## Scn9a (Sodium channel protein type 9 subunit alpha) in Mus musculus

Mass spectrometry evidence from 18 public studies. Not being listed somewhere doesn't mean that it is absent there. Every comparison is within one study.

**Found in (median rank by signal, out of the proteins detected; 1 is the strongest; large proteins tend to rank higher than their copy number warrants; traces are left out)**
* olfactory bulb — #1800 of 5200 (2 studies, 1200 to 2400)
* nucleus accumbens — #980 of 1500 (1 study)
* cortical GFP-negative cells — #2000 of 4700 (1 study)
* brain — #3200 of 7500 (6 studies, 2400 to 7400)
* dorsal root ganglion — #3600 of 7900 (3 studies, 2900 to 5200)

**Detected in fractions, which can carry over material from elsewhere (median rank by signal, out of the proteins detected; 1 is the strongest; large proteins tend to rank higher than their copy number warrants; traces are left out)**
* striatum, synaptosomes — #1100 of 7800 (1 study)
* cerebellum, synaptic membranes — #900 of 3000 (1 study)

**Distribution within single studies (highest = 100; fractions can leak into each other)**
* dorsal root ganglion 100, sciatic nerve 51, dorsal spinal cord 40
* olfactory bulb 100, striatum 9, tectum 9, septum 8

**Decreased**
* peptidisc membrane protein library from liver of mice; high-fat diet with ethanol in drinking water vs untreated: 1.6× (n=3)

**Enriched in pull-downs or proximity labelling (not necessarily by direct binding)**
* streptavidin pull-downs of APEX2-biotinylated proteins from the substantia nigra pars compacta of adult mice with Anxa1-Cre-targeted dopamine neurons; Anxa1-Cre APEX2 pull-down vs Cre-negative control, Lrrk2 G2019S vehicle: quantified only in G2019S vehicle (n=3)

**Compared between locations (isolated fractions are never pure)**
* Mus musculus; dorsal spinal cord vs dorsal root ganglia: 2.5× lower (n=6)
* Mus musculus; cranial vs spinal motor neurons, both untreated at 0 h: 2.8× higher (n=2)
* Mus musculus membranes; lung vs liver: 4.7× lower (n=3)